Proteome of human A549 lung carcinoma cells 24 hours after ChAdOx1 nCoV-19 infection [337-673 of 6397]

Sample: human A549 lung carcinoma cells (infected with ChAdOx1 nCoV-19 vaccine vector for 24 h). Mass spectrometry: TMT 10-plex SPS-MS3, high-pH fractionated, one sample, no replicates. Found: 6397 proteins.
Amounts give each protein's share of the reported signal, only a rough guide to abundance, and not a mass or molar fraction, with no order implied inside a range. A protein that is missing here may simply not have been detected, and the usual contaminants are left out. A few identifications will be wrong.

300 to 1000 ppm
ABCC2 ATP-binding cassette sub-family C member 2
ABCE1 ATP-binding cassette sub-family E member 1
ABCF1 ATP-binding cassette sub-family F member 1
ACADVL Very long-chain specific acyl-CoA dehydrogenase, mitochondrial
ACIN1 Apoptotic chromatin condensation inducer in the nucleus
ACO1 Cytoplasmic aconitate hydratase
ACSL3 Fatty acid CoA ligase Acsl3
ACTC1 Actin, alpha cardiac muscle 1
ACTR3 Actin-related protein 3
ADSS2 Adenylosuccinate synthetase isozyme 2
AFG3L2 Mitochondrial inner membrane m-AAA protease component AFG3L2
AGPS Alkyldihydroxyacetonephosphate synthase, peroxisomal
AKAP13 A-kinase anchor protein 13
AKAP9 A-kinase anchor protein 9
ALCAM CD166 antigen
ALDH2 Aldehyde dehydrogenase, mitochondrial
ANP32A Acidic leucine-rich nuclear phosphoprotein 32 family member A
ANP32B Acidic leucine-rich nuclear phosphoprotein 32 family member B
ANXA3 Annexin A3
ANXA6 Annexin A6
AP2A1 AP-2 complex subunit alpha-1
AP3B1 AP-3 complex subunit beta-1
AP3D1 AP-3 complex subunit delta-1
APEX1 DNA repair nuclease/redox regulator APEX1
API5 Apoptosis inhibitor 5
ARF4 ADP-ribosylation factor 4
ARFGEF1 Brefeldin A-inhibited guanine nucleotide-exchange protein 1
ARHGDIA Rho GDP-dissociation inhibitor 1
ARPC2 Actin-related protein 2/3 complex subunit 2
ASCC3 Activating signal cointegrator 1 complex subunit 3
ASNS Asparagine synthetase [glutamine-hydrolyzing]
ATP5F1C ATP synthase F(1) complex subunit gamma, mitochondrial
ATRX Transcriptional regulator ATRX
ATXN2L Ataxin-2-like protein
BCAP31 B-cell receptor-associated protein 31
BCLAF1 Bcl-2-associated transcription factor 1
BIRC6 Dual E2 ubiquitin-conjugating enzyme/E3 ubiquitin-protein ligase BIRC6
BLVRB Flavin reductase (NADPH)
BOD1L1 Biorientation of chromosomes in cell division protein 1-like 1
BZW1 eIF5-mimic protein 2
C1QBP Complement component 1 Q subcomponent-binding protein, mitochondrial
CALD1 Caldesmon
CAPN1 Calpain-1 catalytic subunit
CAPN2 Calpain-2 catalytic subunit
CBR1 Carbonyl reductase [NADPH] 1
CCAR1 Cell division cycle and apoptosis regulator protein 1
CCAR2 Cell cycle and apoptosis regulator protein 2
CD109 CD109 antigen
CDC42BPB Serine/threonine-protein kinase MRCK beta
CDK1 Cyclin-dependent kinase 1
CEBPZ CCAAT/enhancer-binding protein zeta
CENPF Centromere protein F
CHORDC1 Cysteine and histidine-rich domain-containing protein 1
CNTN1 Contactin-1
COPG1 Coatomer subunit gamma-1
CORO1C Coronin-1C
COTL1 Coactosin-like protein
CUL3 Cullin-3
CYFIP1 Cytoplasmic FMR1-interacting protein 1
DDX23 Probable ATP-dependent RNA helicase DDX23
DDX24 ATP-dependent RNA helicase DDX24
DDX6 Probable ATP-dependent RNA helicase DDX6
DHX29 ATP-dependent RNA helicase DHX29
DHX36 ATP-dependent DNA/RNA helicase DHX36
DIAPH1 Protein diaphanous homolog 1
DIDO1 Death-inducer obliterator 1
DLD Dihydrolipoyl dehydrogenase, mitochondrial
DNAJA1 DnaJ homolog subfamily A member 1
DNAJA2 DnaJ homolog subfamily A member 2
DNAJB1 DnaJ homolog subfamily B member 1
DNM1L Dynamin-1-like protein
DOCK5 Dedicator of cytokinesis protein 5
DPP3 Dipeptidyl peptidase 3
DRG1 Developmentally-regulated GTP-binding protein 1
DSG2 Desmoglein-2
DYNC1LI1 Cytoplasmic dynein 1 light intermediate chain 1
EEA1 Early endosome antigen 1
EGFR Epidermal growth factor receptor
EHBP1 EH domain-binding protein 1
EIF2A Eukaryotic translation initiation factor 2A
EIF2S1 Eukaryotic translation initiation factor 2 subunit 1
EIF2S2 Eukaryotic translation initiation factor 2 subunit 2
EIF2S3 Eukaryotic translation initiation factor 2 subunit 3
EIF3B Eukaryotic translation initiation factor 3 subunit B
EIF3D Eukaryotic translation initiation factor 3 subunit D
EIF3M Eukaryotic translation initiation factor 3 subunit M
EIF5 Eukaryotic translation initiation factor 5
EML4 Echinoderm microtubule-associated protein-like 4
EPB41L2 Band 4.1-like protein 2
EPHA2 Ephrin type-A receptor 2
EPHX1 Epoxide hydrolase 1
ESYT1 Extended synaptotagmin-1
ETF1 Eukaryotic peptide chain release factor subunit 1
ETFA Electron transfer flavoprotein subunit alpha, mitochondrial
ETFB Electron transfer flavoprotein subunit beta
EXOSC10 Exosome complex component 10
FABP5 Fatty acid-binding protein 5
FAM120A Constitutive coactivator of PPAR-gamma-like protein 1
FH Fumarate hydratase, mitochondrial
FTSJ3 pre-rRNA 2'-O-ribose RNA methyltransferase FTSJ3
G3BP1 Ras GTPase-activating protein-binding protein 1
GBF1 Golgi-specific brefeldin A-resistance guanine nucleotide exchange factor 1
GCLC Glutamate--cysteine ligase catalytic subunit
GDI1 Rab GDP dissociation inhibitor alpha
GFPT1 Glutamine--fructose-6-phosphate aminotransferase [isomerizing] 1
GLG1 Golgi apparatus protein 1
GLOD4 Glyoxalase domain-containing protein 4
GLRX3 Glutaredoxin-3
GLS Glutaminase kidney isoform, mitochondrial
GLUD1 Glutamate dehydrogenase 1, mitochondrial
GPD2 Glycerol-3-phosphate dehydrogenase, mitochondrial
GSTO1 Glutathione S-transferase omega-1
GTF3C1 General transcription factor 3C polypeptide 1
HARS1 Histidine--tRNA ligase, cytoplasmic
HECTD1 E3 ubiquitin-protein ligase HECTD1
HKDC1 Hexokinase HKDC1
HMGCS1 Hydroxymethylglutaryl-CoA synthase, cytoplasmic
HNRNPA3 Heterogeneous nuclear ribonucleoprotein A3
HNRNPAB Heterogeneous nuclear ribonucleoprotein A/B
HNRNPL Heterogeneous nuclear ribonucleoprotein L
HNRNPR Heterogeneous nuclear ribonucleoprotein R
HP1BP3 Heterochromatin protein 1-binding protein 3
HSD17B10 3-hydroxyacyl-CoA dehydrogenase type-2
HSD17B4 Peroxisomal multifunctional enzyme type 2
HSPA4L Heat shock 70 kDa protein 4L
HSPB1 Heat shock protein beta-1
IARS2 Isoleucine--tRNA ligase, mitochondrial
IGF2R Cation-independent mannose-6-phosphate receptor
ILF2 Interleukin enhancer-binding factor 2
INF2 Inverted formin-2
IPO4 Importin-4
ITGAV Integrin alpha-V
JUP Junction plakoglobin
KARS1 Lysine--tRNA ligase
KDM3B Lysine-specific demethylase 3B
KHSRP Far upstream element-binding protein 2
KIF11 Kinesin-like protein KIF11
KIF4A Chromosome-associated kinesin KIF4A
KYNU Kynureninase
LAMA5 Laminin subunit alpha-5
LARP1 La-related protein 1
LETM1 Mitochondrial proton/calcium exchanger protein
LMNB1 Lamin-B1
LMO7 LIM domain only protein 7
LONP1 Lon protease homolog, mitochondrial
LRRFIP1 Leucine-rich repeat flightless-interacting protein 1
MAGED2 Melanoma-associated antigen D2
MARS1 Methionine--tRNA ligase, cytoplasmic
MAT2A S-adenosylmethionine synthase isoform type-2
MCM4 DNA replication licensing factor MCM4
MIA3 Transport and Golgi organization protein 1 homolog
MSH2 DNA mismatch repair protein Msh2
MTDH Protein LYRIC
MTUS1 Microtubule-associated tumor suppressor 1
MYH10 Myosin-10
MYO1E Unconventional myosin-Ie
NAMPT Nicotinamide phosphoribosyltransferase
NAP1L4 Nucleosome assembly protein 1-like 4
NASP Nuclear autoantigenic sperm protein
NCAPG Condensin complex subunit 3
NCKAP1 Nck-associated protein 1
NIFK MKI67 FHA domain-interacting nucleolar phosphoprotein
NIT2 Omega-amidase NIT2
NLN Neurolysin, mitochondrial
NMT1 Glycylpeptide N-tetradecanoyltransferase 1
NOC3L Nucleolar complex protein 3 homolog
NOP58 Nucleolar protein 58
NRDC Nardilysin
NSF Vesicle-fusing ATPase
NUCB1 Nucleobindin-1
NUP155 Nuclear pore complex protein Nup155
NUP205 Nuclear pore complex protein Nup205
NUP214 Nuclear pore complex protein Nup214
NUP93 Nuclear pore complex protein Nup93
NUP98 Nuclear pore complex protein Nup98-Nup96
OGDH 2-oxoglutarate dehydrogenase complex component E1
OPA1 Dynamin-like GTPase OPA1, mitochondrial
PABPC4 Polyadenylate-binding protein 4
PAK2 Serine/threonine-protein kinase PAK 2
PAPOLA Poly(A) polymerase alpha
PARK7 Parkinson disease protein 7
PARP4 Protein mono-ADP-ribosyltransferase PARP4
PCK2 Phosphoenolpyruvate carboxykinase [GTP], mitochondrial
PCM1 Pericentriolar material 1 protein
PDCD5 Programmed cell death protein 5
PDLIM5 PDZ and LIM domain protein 5
PES1 Pescadillo homolog
PFAS Phosphoribosylformylglycinamidine synthase
PHB1 Prohibitin 1
PHB2 Prohibitin-2
PIK3C2A Phosphatidylinositol 4-phosphate 3-kinase C2 domain-containing subunit alpha
PITRM1 Presequence protease, mitochondrial
PLAA Phospholipase A-2-activating protein
PLS1 Plastin-1
PNN Pinin
PNP Purine nucleoside phosphorylase
POLR1A DNA-directed RNA polymerase I subunit RPA1
PPP1R12A Protein phosphatase 1 regulatory subunit 12A
PRDX5 Peroxiredoxin-5, mitochondrial
PRMT5 Protein arginine N-methyltransferase 5
PRPF6 Pre-mRNA-processing factor 6
PSIP1 PC4 and SFRS1-interacting protein
PSMA1 Proteasome subunit alpha type-1
PSMA3 Proteasome subunit alpha type-3
PSMA4 Proteasome subunit alpha type-4
PSMA7 Proteasome subunit alpha type-7
PSMC4 26S proteasome regulatory subunit 6B
PSMC5 26S proteasome regulatory subunit 8
PSMD11 26S proteasome non-ATPase regulatory subunit 11
PSMD12 26S proteasome non-ATPase regulatory subunit 12
PSMD13 26S proteasome non-ATPase regulatory subunit 13
PSMD6 26S proteasome non-ATPase regulatory subunit 6
PSME1 Proteasome activator complex subunit 1
PSME3 Proteasome activator complex subunit 3
PYGL Glycogen phosphorylase, liver form
QARS1 Glutamine--tRNA ligase
RAB10 Ras-related protein Rab-10
RAB11A Ras-related protein Rab-11A
RAB1A Ras-related protein Rab-1A
RAB3GAP2 Rab3 GTPase-activating protein non-catalytic subunit
RAB7A Ras-related protein Rab-7a
RAD23B UV excision repair protein RAD23 homolog B
RAD50 DNA repair protein RAD50
RBM28 RNA-binding protein 28
RBMX RNA-binding motif protein, X chromosome
RCN1 Reticulocalbin-1
RDX Radixin
RECQL ATP-dependent DNA helicase Q1
RHOA Transforming protein RhoA
RIF1 Telomere-associated protein RIF1
RNH1 Ribonuclease inhibitor
RNPEP Aminopeptidase B
RPA1 Replication protein A 70 kDa DNA-binding subunit
RPAP3 RNA polymerase II-associated protein 3
RPL10 Large ribosomal subunit protein uL16
RPL11 Large ribosomal subunit protein uL5
RPL13 Large ribosomal subunit protein eL13
RPL14 Large ribosomal subunit protein eL14
RPL18A Large ribosomal subunit protein eL20
RPL21 Large ribosomal subunit protein eL21
RPL23 Large ribosomal subunit protein uL14
RPL24 Large ribosomal subunit protein eL24
RPL28 Large ribosomal subunit protein eL28
RPL30 Large ribosomal subunit protein eL30
RPL34 Large ribosomal subunit protein eL34
RPL8 Large ribosomal subunit protein uL2
RPLP2 Large ribosomal subunit protein P2
RPN2 Dolichyl-diphosphooligosaccharide--protein glycosyltransferase subunit 2
RPS11 Small ribosomal subunit protein uS17
RPS12 Small ribosomal subunit protein eS12
RPS13 Small ribosomal subunit protein uS15
RPS15A Small ribosomal subunit protein uS8
RPS16 Small ribosomal subunit protein uS9
RPS24 Small ribosomal subunit protein eS24
RPS6KA3 Ribosomal protein S6 kinase alpha-3
RPS7 Small ribosomal subunit protein eS7
RPS9 Small ribosomal subunit protein uS4
RRM1 Ribonucleoside-diphosphate reductase large subunit
RRM2 Ribonucleoside-diphosphate reductase subunit M2
RRP12 RRP12-like protein
RSL1D1 Ribosomal L1 domain-containing protein 1
RTCB RNA-splicing ligase RtcB homolog
S100A10 Protein S100-A10
S100A4 Protein S100-A4
S100A6 Protein S100-A6
SAE1 SUMO-activating enzyme subunit 1
SART3 Spliceosome associated factor 3, U4/U6 recycling protein
SDHA Succinate dehydrogenase [ubiquinone] flavoprotein subunit, mitochondrial
SEC23A Protein transport protein Sec23A
SEC23IP SEC23-interacting protein
SEC24C Protein transport protein Sec24C
SEPTIN7 Septin-7
SEPTIN9 Septin-9
SERPINB1 Leukocyte elastase inhibitor
SERPINH1 Serpin H1
SET Protein SET
SF3A1 Splicing factor 3A subunit 1
SFN 14-3-3 protein sigma
SHMT2 Serine hydroxymethyltransferase, mitochondrial
SHTN1 Shootin-1
SKIC3 Superkiller complex protein 3
SLC12A2 Solute carrier family 12 member 2
SLC25A13 Electrogenic aspartate/glutamate antiporter SLC25A13, mitochondrial
SLC25A3 Solute carrier family 25 member 3
SLK STE20-like serine/threonine-protein kinase
SNRNP70 U1 small nuclear ribonucleoprotein 70 kDa
SQOR Sulfide:quinone oxidoreductase, mitochondrial
SRP54 Signal recognition particle subunit SRP54
SRP68 Signal recognition particle subunit SRP68
SRP72 Signal recognition particle subunit SRP72
SRPK1 SRSF protein kinase 1
ST13 Hsc70-interacting protein
STAT3 Signal transducer and activator of transcription 3
STMN1 Stathmin
STRAP Serine-threonine kinase receptor-associated protein
SUB1 Activated RNA polymerase II transcriptional coactivator p15
SUPT5H Transcription elongation factor SPT5
TCEA1 Transcription elongation factor A protein 1
TCERG1 Transcription elongation regulator 1
TES Testin
TGM2 Protein-glutamine gamma-glutamyltransferase 2
THRAP3 Thyroid hormone receptor-associated protein 3
TMOD3 Tropomodulin-3
TOMM70 Mitochondrial import receptor subunit TOM70
TOP1 DNA topoisomerase 1
TOP2B DNA topoisomerase 2-beta
TP53BP1 TP53-binding protein 1
TSR1 Pre-rRNA-processing protein TSR1 homolog
TUBB Tubulin beta chain
TXNDC5 Thioredoxin domain-containing protein 5
UACA Uveal autoantigen with coiled-coil domains and ankyrin repeats
UBA6 Ubiquitin-like modifier-activating enzyme 6
UBE2O (E3-independent) E2 ubiquitin-conjugating enzyme
UBTF Nucleolar transcription factor 1
UGGT1 UDP-glucose:glycoprotein glucosyltransferase 1
UGP2 UTP--glucose-1-phosphate uridylyltransferase
UPF1 Regulator of nonsense transcripts 1
USO1 General vesicular transport factor p115
USP14 Ubiquitin carboxyl-terminal hydrolase 14
USP24 Ubiquitin carboxyl-terminal hydrolase 24
USP5 Ubiquitin carboxyl-terminal hydrolase 5
UTP14A U3 small nucleolar RNA-associated protein 14 homolog A
UTP20 Small subunit processome component 20 homolog
UTRN Utrophin
VAPA Vesicle-associated membrane protein-associated protein A
VBP1 Prefoldin subunit 3
VDAC2 Non-selective voltage-gated ion channel VDAC2
VDAC3 Non-selective voltage-gated ion channel VDAC3
VPS35 Vacuolar protein sorting-associated protein 35
WARS1 Tryptophan--tRNA ligase, cytoplasmic
WDHD1 WD repeat and HMG-box DNA-binding protein 1
XPO5 Exportin-5
YLPM1 YLP motif-containing protein 1
YWHAH 14-3-3 protein eta
ZC3H15 Zinc finger CCCH domain-containing protein 15
ZFR Zinc finger RNA-binding protein
ZNF638 Zinc finger protein 638